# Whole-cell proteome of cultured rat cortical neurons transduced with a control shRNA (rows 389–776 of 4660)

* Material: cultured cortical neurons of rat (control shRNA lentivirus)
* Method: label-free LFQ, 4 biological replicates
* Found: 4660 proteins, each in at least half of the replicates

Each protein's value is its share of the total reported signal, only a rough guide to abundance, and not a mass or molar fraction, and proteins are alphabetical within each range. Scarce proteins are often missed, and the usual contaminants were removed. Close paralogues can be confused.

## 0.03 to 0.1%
* Abat
* Acad9
* Acadl
* Actr1b
* Actr2
* Ahcy
* Ahsa1
* Akr1b1
* Aldh2
* Alg2
* Ap2a1
* Ap2m1
* Ap3b2
* Arl3
* Arpc3
* Asns
* Atp1a2
* Atp5f1d
* Atp6v0d1
* Atp6v1c1
* Atp6v1e1
* Atp6v1h
* Atxn10
* Banf1
* Bdh1
* Cacna2d1
* Cadps
* Calb1
* Calu
* Caprin1
* Capza2
* Capzb
* Cars1
* Ccar2
* Cdc42
* Cdh13
* Celf2
* Ckap5
* Clasp2
* Cltb
* Cmpk1
* Copb1
* Coro1a
* Coro1c
* Cotl1
* Cox4i1
* Crip2
* Crym
* Csnk2a1
* Ctnna1
* Ctnnb1
* Cyb5r3
* Cyc1
* Dars1
* Dbnl
* Dclk2
* Ddah2
* Dnajc5
* Dnpep
* Dync1li1
* Dynll1
* Ehd1
* Eif3a
* Eif4g1
* Epm2aip1
* Erc1
* Fkbp1a
* Fkbp3
* Fubp1
* G6pdx
* Ganab
* Gcn1
* Gda
* Gdap1l1
* Gng2
* Gpsm1
* H2az1
* Hadhb
* Hmgcs1
* Hnrnpa0
* Hnrnpc
* Hnrnpll
* Hsd17b10
* Hspa12a
* Hspa4l
* Huwe1
* Idh3B
* Kars1
* Khdrbs1
* Kif1a
* Kif5b
* Lasp1
* LOC685596
* Lonp1
* Lrrc59
* Map6
* Mars1
* Mat2a
* Mpst
* Mt-co2
* Myl12b/Myl9
* Myo18a
* Nap1l1
* Napb
* Ncdn
* Nckap1
* Ndufv1
* Nedd4
* Neo1
* Nes
* Nipsnap1
* Nln
* Nrdc
* Nsfl1c
* Nudc
* Oga
* Ogdh
* Ogt
* Opcml
* Otub1
* Pak3
* Park7
* Pc
* Pdia4
* Pgd
* Pgls
* Pgm1
* Pin1
* Plec
* Plxna4
* Por
* Ppfia3
* Ppib
* Ppp1ca
* Ppp1r12a
* Ppp3cb
* Prdx3
* Prdx5
* Prep
* Prkacb
* Prkcsh
* Prpf19
* Psat1
* Psip1
* Psma1
* Psmc1
* Psmc4
* Psmc5
* Psmd13
* Psmd3
* Psmd6
* Ptprs
* Rab11b/Rab11a
* Rab3a
* Rad23b
* Rala
* Ranbp2
* Rap1b
* Rap1gds1
* Rars1
* Rbmxrtl/Rbmxl1
* Rcn2
* Reep5
* Rpl10
* Rpl11
* Rpl13
* Rpl14
* Rpl15
* Rpl23
* Rpl24
* Rpl27a
* Rpl31
* Rpl8
* Rps11
* Rps12
* Rps13
* Rps15a
* Rps17
* Rps18
* Rps19
* Rps20
* Rps25
* Rps27
* Rps6
* Rps7
* Rrbp1
* Scamp1
* Scarb2
* Sdhb
* Sec31a
* Septin2
* Septin5
* Serbp1
* Sf3b1
* Sfxn1
* Sfxn3
* Sh3gl2
* Skp1
* Slc25a22
* Snap91
* Sncb
* Srcin1
* Srgap2
* Srsf3
* Srsf4
* Srsf7
* Strap
* Stx12
* Stx1a
* Stx7
* Sucla2
* Syncrip
* Synj1
* Syp
* Tbcb
* Tfrc
* Thop1
* Tmed10
* Tmed9
* Tmod2
* Tmx1
* Tp53bp1
* Tpp2
* Tpt1
* Trim2
* Trio
* Tuba1b
* Tubb6
* Ubqln2
* Uggt1
* Uso1
* Vapb
* Vdac3
* Wars1
* Wdr47
* Ybx1

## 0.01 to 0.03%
* Acaca
* Actr1a
* Alcam
* Aldh6a1
* Aldh7a1
* Ap3d1
* Apex1
* Arhgap35
* Arhgef7
* Arl8a
* Arpc2
* Atic
* Atp5f1c
* Bzw2
* Cadm3
* Camk2a
* Camk2d
* Capza1
* Cd200
* Cdc42bpb
* Cdh2
* Cend1
* Cisd1
* Ckmt1
* Cnn3
* Cnrip1
* Copb2
* Copg1
* Cox5b
* Cpe
* Ctnnd1
* Ctnnd2
* Cyfip2
* Ddx6
* Dlg2
* Dlst
* Dnaja2
* Dnm3
* Dync1i1
* Dync1i2
* Dynlrb1
* Edc4
* Eftud2
* Eif2s1
* Eif2s3
* Eif3c
* Eif4a2
* Elavl1
* Elavl3
* Elavl4
* Epb41l3
* Ergic1
* Erh
* Erp29
* Ezr
* Fam49a
* Farp1
* Farsb
* Fh
* Fkbp4
* Ftl1/Ripor2
* Fus
* Gad2
* Git1
* Glo1
* Gpd1l
* Gpd2
* Gria2
* Gsk3b
* Gstm7
* Hars1
* Hdgf
* Hdgfl3
* Hnrnpdl
* Hnrnpf
* Iars2
* Itsn1
* Jpt1
* Khdrbs3
* Ktn1
* Lancl2
* Lmna
* LOC683884
* Lrpap1
* Lypla2
* Mfge8
* Msn
* Nasp
* Ncam2
* Ndrg1
* Ndrg2
* Ndrg4
* Ndufa10
* Ndufb10
* Ndufc2
* Ndufs2
* Ndufs3
* Ndufs6
* Ndufv2
* Negr1
* Nop56
* Nova2
* Nucb1
* Nucb2
* P4ha1
* Pacsin1
* Pafah1b1
* Pcyox1
* Phyhipl
* Pitpna
* Plxna1
* Ppfia2
* Ppp1r9b
* Ppp2r5d
* Ppp3ca
* Prdx4
* Prkar2a
* Prps1
* Psd3
* Psma6
* Psmb1
* Psmb2
* Psmd4
* Psmd7
* Rab6a
* Rbbp7
* Rpl18
* Rpl19
* Rpl21
* Rpl23a
* Rpl26
* Rpn2
* Rps14
* Rps16
* Ruvbl1
* Safb
* Sars1
* Sec23a
* Sgta
* Sh3gl1
* Snrnp200
* Srsf2
* Ssb
* Sv2a
* Syn2
* Taf15
* Trap1
* Txnl1
* Uchl3
* Uqcrfs1
* Vat1
* Xpo1